Proteome differences between human PC3 and 22RV1 prostate cancer cell lines (rows 1–208 of 1665)

Two widely used human prostate cancer lines were compared under the same basal conditions: PC3, from a bone metastasis and lacking androgen receptor signalling, and 22RV1, from a primary tumour and androgen-responsive. Both were grown in RPMI with 10% fetal calf serum and given only the drug solvent (DMSO) for 24 hours.

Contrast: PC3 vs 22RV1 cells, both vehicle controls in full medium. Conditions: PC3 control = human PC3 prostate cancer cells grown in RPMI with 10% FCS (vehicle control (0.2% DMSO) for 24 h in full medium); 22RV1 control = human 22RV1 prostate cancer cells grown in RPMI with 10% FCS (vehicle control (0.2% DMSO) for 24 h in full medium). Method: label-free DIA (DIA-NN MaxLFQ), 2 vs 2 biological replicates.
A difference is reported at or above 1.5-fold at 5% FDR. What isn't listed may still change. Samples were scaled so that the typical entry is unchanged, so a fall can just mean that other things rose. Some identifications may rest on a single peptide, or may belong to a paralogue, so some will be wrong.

Of 3327 proteins tested, 736 were higher and 929 lower in “PC3 control” than in “22RV1 control”.

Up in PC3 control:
Vimentin (VIM): 28-fold, 2/2 agree, q=0.0005; Galectin-3 (LGALS3): 21-fold, 2/2 agree, q=0.001; Zinc finger protein 185 (ZNF185): 20-fold, 2/2 agree, q=0.0005; Paxillin (PXN): 17-fold, 2/2 agree, q=0.0007; UDP-N-acetylhexosamine pyrophosphorylase (UAP1): 15-fold, 2/2 agree, q=0.002; Brain acid soluble protein 1 (BASP1): 14-fold, 2/2 agree, q=0.003; Reticulon-4 (RTN4): 13-fold, 2/2 agree, q=0.001; Filamin-A (FLNA): 12-fold, 2/2 agree, q=0.0003; Keratin, type II cytoskeletal 7 (KRT7): 12-fold, 2/2 agree, q=0.001; Calcium/calmodulin-dependent protein kinase type II subunit gamma (CAMK2G): 12-fold, 2/2 agree, q=0.003; Retinaldehyde dehydrogenase 3 (ALDH1A3): 11-fold, 2/2 agree, q=0.0008; Thioredoxin reductase 1, cytoplasmic (TXNRD1): 11-fold, 2/2 agree, q=0.0006; EF-hand domain-containing protein D2 (EFHD2): 11-fold, 2/2 agree, q=0.002; Cartilage-associated protein (CRTAP): 10-fold, 2/2 agree, q=0.002; High mobility group protein HMG-I/HMG-Y (HMGA1): 10-fold, 2/2 agree, q=0.0008; Proto-oncogene tyrosine-protein kinase Src (SRC): 9.9-fold, 2/2 agree, q=0.002; Protein transport protein Sec24C (SEC24C): 9.6-fold, 2/2 agree, q=0.003; ATPase family AAA domain-containing protein 3B (ATAD3B): 9.2-fold, 2/2 agree, q=0.001; Glucose-6-phosphate 1-dehydrogenase (G6PD): 9.1-fold, 2/2 agree, q=0.0006; Protein Hook homolog 3 (HOOK3): 9-fold, 2/2 agree, q=0.002; Spliceosome associated factor 3, U4/U6 recycling protein (SART3): 8.9-fold, 2/2 agree, q=0.01; Septin-9 (SEPTIN9): 8.4-fold, 2/2 agree, q=0.002; Protein S100-A6 (S100A6): 8.3-fold, 2/2 agree, q=0.008; CD44 antigen (CD44): 8.2-fold, 2/2 agree, q=0.0006.
Eukaryotic translation initiation factor 2D (EIF2D): 7.8-fold, 2/2 agree, q=0.001; Annexin A2 (ANXA2): 7.8-fold, 2/2 agree, q=0.0005; Coactosin-like protein (COTL1): 7.5-fold, 2/2 agree, q=0.03; Serpin B5 (SERPINB5): 7.4-fold, 2/2 agree, q=0.0007; Asparaginyl-tRNA synthetase (NARS2): 7.4-fold, 2/2 agree, q=0.008; Copine-1 (CPNE1): 7.3-fold, 2/2 agree, q=0.0009; Adipocyte plasma membrane-associated protein (APMAP): 7.2-fold, 2/2 agree, q=0.02; Transferrin receptor protein 1 (TFRC): 7.1-fold, 2/2 agree, q=0.002; NAD(P)H dehydrogenase [quinone] 1 (NQO1): 7-fold, 2/2 agree, q=0.001; Phosphatidylinositol-3-phosphatase SAC1 (SACM1L): 7-fold, 2/2 agree, q=0.005; Alpha-actinin-1 (ACTN1): 7-fold, 2/2 agree, q=0.0006; Monocarboxylate transporter 1 (SLC16A1): 7-fold, 2/2 agree, q=0.004; E3 ubiquitin/ISG15 ligase TRIM25 (TRIM25): 6.7-fold, 2/2 agree, q=0.0009; Glutathione S-transferase P (GSTP1): 6.7-fold, 2/2 agree, q=0.0008; Zyxin (ZYX): 6.6-fold, 2/2 agree, q=0.0009; 2-aminoethanethiol dioxygenase (ADO): 6.6-fold, 2/2 agree, q=0.001; Vinculin (VCL): 6.5-fold, 2/2 agree, q=0.0008; Inhibitor of nuclear factor kappa-B kinase-interacting protein (IKBIP): 6.5-fold, 2/2 agree, q=0.001; Proline and serine-rich protein 2 (PROSER2): 6.4-fold, 2/2 agree, q=0.03; 1,4-alpha-glucan-branching enzyme (GBE1): 6.4-fold, 2/2 agree, q=0.002; Annexin A11 (ANXA11): 6.4-fold, 2/2 agree, q=0.001; Spectrin alpha chain, non-erythrocytic 1 (SPTAN1): 6.4-fold, 2/2 agree, q=0.0007; Eukaryotic translation initiation factor 2 subunit 3 (EIF2S3): 6.3-fold, 2/2 agree, q=0.0008; Signal recognition particle subunit SRP68 (SRP68): 6.3-fold, 2/2 agree, q=0.007.
EH domain-containing protein 1 (EHD1): 6.2-fold, 2/2 agree, q=0.0008; Insulin-like growth factor 2 mRNA-binding protein 2 (IGF2BP2): 6.1-fold, 2/2 agree, q=0.0008; Glycogen phosphorylase, brain form (PYGB): 6-fold, 2/2 agree, q=0.004; AP-2 complex subunit sigma (AP2S1): 5.8-fold, 2/2 agree, q=0.003; RNA-binding motif, single-stranded-interacting protein 2 (RBMS2): 5.7-fold, 2/2 agree, q=0.03; Pyridoxal kinase (PDXK): 5.7-fold, 2/2 agree, q=0.001; PDZ domain-containing protein GIPC1 (GIPC1): 5.7-fold, 2/2 agree, q=0.004; Annexin A1 (ANXA1): 5.7-fold, 2/2 agree, q=0.0006; Collagen alpha-1(VI) chain (COL6A1): 5.7-fold, 2/2 agree, q=0.01; Deubiquitinase OTUD6B (OTUD6B): 5.6-fold, 2/2 agree, q=0.002; Phostensin (PPP1R18): 5.6-fold, 2/2 agree, q=0.002; Drebrin (DBN1): 5.5-fold, 2/2 agree, q=0.003; Serine/threonine-protein phosphatase 6 regulatory subunit 1 (PPP6R1): 5.5-fold, 2/2 agree, q=0.02; Eukaryotic translation initiation factor 2 subunit 1 (EIF2S1): 5.5-fold, 2/2 agree, q=0.0007; Transmembrane protein 209 (TMEM209): 5.4-fold, 2/2 agree, q=0.005; AMP deaminase 2 (AMPD2): 5.4-fold, 2/2 agree, q=0.001; Alpha-parvin (PARVA): 5.3-fold, 2/2 agree, q=0.05; Procollagen galactosyltransferase 1 (COLGALT1): 5.3-fold, 2/2 agree, q=0.002; Alpha-2-macroglobulin receptor-associated protein (LRPAP1): 5.3-fold, 2/2 agree, q=0.003; Non-selective voltage-gated ion channel VDAC2 (VDAC2): 5.3-fold, 2/2 agree, q=0.0006; Prolyl 4-hydroxylase subunit alpha-1 (P4HA1): 5.2-fold, 2/2 agree, q=0.001.

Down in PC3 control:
Heat shock protein beta-6 (HSPB6): 220-fold, 2/2 agree, q=0.0003; Neurosecretory protein VGF (VGF): 110-fold, 2/2 agree, q=0.0003; Specifically androgen-regulated gene protein (SARG): 45-fold, 2/2 agree, q=0.0005; Glutaminase liver isoform, mitochondrial (GLS2): 45-fold, 2/2 agree, q=0.001; Clusterin (CLU): 29-fold, 2/2 agree, q=0.0003; Catenin alpha-1 (CTNNA1): 26-fold, 2/2 agree, q=0.0006; NADPH-dependent 3-demethoxyubiquinone 3-hydroxylase, mitochondrial (COQ7): 24-fold, 2/2 agree, q=0.002; Creatine kinase U-type, mitochondrial (CKMT1A): 21-fold, 2/2 agree, q=0.0003; Inactive C-alpha-formylglycine-generating enzyme 2 (SUMF2): 21-fold, 2/2 agree, q=0.001; Protein S100-P (S100P): 20-fold, 2/2 agree, q=0.0006; Junction plakoglobin (JUP): 20-fold, 2/2 agree, q=0.0003; Desmoplakin (DSP): 19-fold, 2/2 agree, q=0.0003; PHD finger protein 3 (PHF3): 19-fold, 2/2 agree, q=0.002; Hepatocyte nuclear factor 3-alpha (FOXA1): 18-fold, 2/2 agree, q=0.007; ATP-binding cassette sub-family B member 5 (ABCB5): 17-fold, 2/2 agree, q=0.003; Phenazine biosynthesis-like domain-containing protein (PBLD): 17-fold, 2/2 agree, q=0.001.
Protein POF1B (POF1B): 16-fold, 2/2 agree, q=0.0007; DENN domain-containing protein 1A (DENND1A): 16-fold, 2/2 agree, q=0.002; Arginase-1 (ARG1): 15-fold, 2/2 agree, q=0.0007; Corrinoid adenosyltransferase MMAB (MMAB): 14-fold, 2/2 agree, q=0.0006; Guanosine-3',5'-bis(diphosphate) 3'-pyrophosphohydrolase MESH1 (HDDC3): 14-fold, 2/2 agree, q=0.003; Testis-specific Y-encoded-like protein 2 (TSPYL2): 13-fold, 2/2 agree, q=0.004; Protein S100-A8 (S100A8): 13-fold, 2/2 agree, q=0.0006; Phosphoenolpyruvate carboxykinase [GTP], mitochondrial (PCK2): 13-fold, 2/2 agree, q=0.001; Serine/threonine-protein kinase PAK 1 (PAK1): 12-fold, 2/2 agree, q=0.002; Cryptochrome-1 (CRY1): 12-fold, 2/2 agree, q=0.002; High mobility group protein B2 (HMGB2): 12-fold, 2/2 agree, q=0.0005; Creatine kinase B-type (CKB): 11-fold, 2/2 agree, q=0.002; Growth/differentiation factor 15 (GDF15): 10-fold, 2/2 agree, q=0.0007; Lysozyme C (LYZ): 10-fold, 2/2 agree, q=0.003; Melanoma-associated antigen 4 (MAGEA4): 10-fold, 2/2 agree, q=0.01; Galectin-7 (LGALS7): 10-fold, 2/2 agree, q=0.0007.
Pancreatic adenocarcinoma up-regulated factor (ZG16B): 10-fold, 2/2 agree, q=0.004; Extracellular matrix protein 1 (ECM1): 9.9-fold, 2/2 agree, q=0.001; Acyl-protein thioesterase 1 (LYPLA1): 9.9-fold, 2/2 agree, q=0.001; Uncharacterized protein C9orf40 (C9orf40): 9.6-fold, 2/2 agree, q=0.002; Partner of Y14 and mago (PYM1): 9.6-fold, 2/2 agree, q=0.001; L-xylulose reductase (DCXR): 9.4-fold, 2/2 agree, q=0.001; Protein S100-A9 (S100A9): 9.4-fold, 2/2 agree, q=0.0005; Protein S100-A14 (S100A14): 9.2-fold, 2/2 agree, q=0.005; Heme-binding protein 2 (HEBP2): 9.2-fold, 2/2 agree, q=0.0007; Dolichol-phosphate mannosyltransferase subunit 3 (DPM3): 9.1-fold, 2/2 agree, q=0.001; Squalene synthase (FDFT1): 9.1-fold, 2/2 agree, q=0.0007; Trafficking protein particle complex subunit 6A (TRAPPC6A): 9-fold, 2/2 agree, q=0.002; Y-box-binding protein 3 (YBX3): 9-fold, 2/2 agree, q=0.0006; Cysteine-rich protein 1 (CRIP1): 8.9-fold, 2/2 agree, q=0.001; Decreased expression in renal and prostate cancer protein (DERPC): 8.8-fold, 2/2 agree, q=0.0007; Kunitz-type protease inhibitor 1 (SPINT1): 8.7-fold, 2/2 agree, q=0.001.
Histidine ammonia-lyase (HAL): 8.4-fold, 2/2 agree, q=0.004; Zinc-alpha-2-glycoprotein (AZGP1): 8.4-fold, 2/2 agree, q=0.0006; Ubiquitin-conjugating enzyme E2 T (UBE2T): 8.4-fold, 2/2 agree, q=0.0007; Carboxypeptidase A4 (CPA4): 8.3-fold, 2/2 agree, q=0.002; Apolipoprotein D (APOD): 8.3-fold, 2/2 agree, q=0.001; Dermokine (DMKN): 8-fold, 2/2 agree, q=0.003; Ribosyldihydronicotinamide dehydrogenase [quinone] (NQO2): 8-fold, 2/2 agree, q=0.0006; Cell migration-inducing and hyaluronan-binding protein (CEMIP): 7.7-fold, 2/2 agree, q=0.01; ATP synthase F(0) complex subunit g, mitochondrial (ATP5MG): 7.7-fold, 2/2 agree, q=0.0006; Immunoglobulin J chain (JCHAIN): 7.6-fold, 2/2 agree, q=0.002; Cystatin-M (CST6): 7.6-fold, 2/2 agree, q=0.007; Alpha-1-antichymotrypsin (SERPINA3): 7.5-fold, 2/2 agree, q=0.003; Mucin-like protein 1 (MUCL1): 7.4-fold, 2/2 agree, q=0.008; Semenogelin-1 (SEMG1): 7.4-fold, 2/2 agree, q=0.005; Plasminogen receptor (KT) (PLGRKT): 7.4-fold, 2/2 agree, q=0.001; Hemicentin-1 (HMCN1): 7.3-fold, 2/2 agree, q=0.002.
sn-1-specific diacylglycerol lipase ABHD11 (ABHD11): 7.3-fold, 2/2 agree, q=0.0006; Polycomb group RING finger protein 2 (PCGF2): 7.3-fold, 2/2 agree, q=0.003; Oxidized purine nucleoside triphosphate hydrolase (NUDT1): 7.2-fold, 2/2 agree, q=0.001; Amino acid transporter heavy chain SLC3A2 (SLC3A2): 7.1-fold, 2/2 agree, q=0.0006; Protein Hikeshi (HIKESHI): 7.1-fold, 2/2 agree, q=0.004.

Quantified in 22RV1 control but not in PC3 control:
Histone H1.5 (H1-5): 2/2 replicates; Glutathione hydrolase 1 proenzyme (GGT1): 2/2 replicates; Cancer/testis antigen 1 (CTAG1A): 2/2 replicates; Voltage-dependent calcium channel subunit alpha-2/delta-1 (CACNA2D1): 2/2 replicates; Protein SSX2 (SSX2): 2/2 replicates; PRA1 family protein 2 (PRAF2): 2/2 replicates; Cadherin-1 (CDH1): 2/2 replicates; Protein NDRG2 (NDRG2): 2/2 replicates; FXYD domain-containing ion transport regulator 3 (FXYD3): 2/2 replicates; Rootletin (CROCC): 2/2 replicates; Mucin-13 (MUC13): 2/2 replicates; Methionine-R-sulfoxide reductase B2, mitochondrial (MSRB2): 2/2 replicates; Androgen receptor (AR): 2/2 replicates; Secretoglobin family 1D member 2 (SCGB1D2): 2/2 replicates; Costars family protein ABRACL (ABRACL): 2/2 replicates; Maleylacetoacetate isomerase (GSTZ1): 2/2 replicates; Secretoglobin family 1D member 1 (SCGB1D1): 2/2 replicates; Tubulin polymerization-promoting protein family member 3 (TPPP3): 2/2 replicates.
Three-prime repair exonuclease 1 (TREX1): 2/2 replicates; Protein lin-7 homolog A (LIN7A): 2/2 replicates; Ubiquinone biosynthesis protein COQ4 homolog, mitochondrial (COQ4): 2/2 replicates; Ladinin-1 (LAD1): 2/2 replicates; Calpain small subunit 2 (CAPNS2): 2/2 replicates; Protein kinase C and casein kinase substrate in neurons protein 1 (PACSIN1): 2/2 replicates; Nebulin (NEB): 2/2 replicates; Secretogranin-3 (SCG3): 2/2 replicates; Thioredoxin, mitochondrial (TXN2): 2/2 replicates; Synaptophysin (SYP): 2/2 replicates; Mammaglobin-B (SCGB2A1): 2/2 replicates; Cell adhesion molecule CEACAM6 (CEACAM6): 2/2 replicates; Nucleoplasmin-2 (NPM2): 2/2 replicates; GTP cyclohydrolase 1 feedback regulatory protein (GCHFR): 2/2 replicates; DNA replication factor Cdt1 (CDT1): 2/2 replicates; Basic salivary proline-rich protein 2 (PRB2): 2/2 replicates; SLAIN motif-containing protein 1 (SLAIN1): 2/2 replicates; Uncharacterized protein C1orf122 (C1orf122): 2/2 replicates.
Peroxisomal membrane protein 2 (PXMP2): 2/2 replicates; Protein FMC1 homolog (FMC1): 2/2 replicates; Beta-hexosaminidase subunit alpha (HEXA): 2/2 replicates; Testis-specific Y-encoded-like protein 4 (TSPYL4): 2/2 replicates; von Willebrand factor A domain-containing protein 5B2 (VWA5B2): 2/2 replicates; Stathmin-3 (STMN3): 2/2 replicates; Synaptosomal-associated protein 25 (SNAP25): 2/2 replicates; Dual specificity protein phosphatase 23 (DUSP23): 2/2 replicates; Cytochrome b-c1 complex subunit 7 (UQCRB): 2/2 replicates; Centromere protein V (CENPV): 2/2 replicates; Hydroxymethylglutaryl-CoA synthase, mitochondrial (HMGCS2): 2/2 replicates; Alpha-crystallin B chain (CRYAB): 2/2 replicates; Prostatic acid phosphatase (ACP3): 2/2 replicates; Protein FAM222B (FAM222B): 2/2 replicates; (3R)-3-hydroxyacyl-CoA dehydrogenase (HSD17B8): 2/2 replicates; F-box/LRR-repeat protein 15 (FBXL15): 2/2 replicates; Nicotinate phosphoribosyltransferase (NAPRT): 2/2 replicates; V-type proton ATPase 116 kDa subunit a 1 (ATP6V0A1): 2/2 replicates.
Transcription elongation factor A protein 3 (TCEA3): 2/2 replicates; ATP-dependent RNA helicase DDX3Y (DDX3Y): 2/2 replicates; Uncharacterized protein C6orf132 (C6orf132): 2/2 replicates; Golgin subfamily A member 8O (GOLGA8O/GOLGA8N/GOLGA8Q): 2/2 replicates; Small ribosomal subunit protein eS4, Y isoform 1 (RPS4Y1): 2/2 replicates; Kallikrein-10 (KLK10): 2/2 replicates; Carbonic anhydrase 6 (CA6): 2/2 replicates; Interleukin-36 gamma (IL36G): 2/2 replicates; AP-1 complex subunit mu-2 (AP1M2): 2/2 replicates; Zinc finger protein 48 (ZNF48): 2/2 replicates; CKLF-like MARVEL transmembrane domain-containing protein 4 (CMTM4): 2/2 replicates; RELT-like protein 1 (RELL1): 2/2 replicates; Cytochrome c oxidase assembly factor 3 homolog, mitochondrial (COA3): 2/2 replicates; KH domain-containing, RNA-binding, signal transduction-associated protein 2 (KHDRBS2): 2/2 replicates; Chloride intracellular channel protein 3 (CLIC3): 2/2 replicates; Bax inhibitor 1 (TMBIM6): 2/2 replicates.

PC3 cells are richer in mesenchymal and migration-related proteins, including vimentin, CD44, galectin-3, filamin A and paxillin. 22RV1 cells are richer in epithelial junction proteins (junction plakoglobin, desmoplakin, alpha-catenin), and E-cadherin was not detected in PC3. 22RV1 also carries more of the androgen-linked factors FOXA1 and SARG. These are two lines from different patients, so the differences reflect their separate origins and histories as well as primary versus metastatic disease.